Title: A0A8V0ZGD1 (Uncharacterized protein), Gallus gallus

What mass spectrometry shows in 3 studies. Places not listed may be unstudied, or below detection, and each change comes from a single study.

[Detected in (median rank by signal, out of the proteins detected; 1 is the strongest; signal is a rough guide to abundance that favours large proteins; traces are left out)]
- liver | no. 2200 of 5300 (1 study)
- DT40 cells | no. 2700 of 4100 (1 study)
- brain | no. 3800 of 6300 (1 study)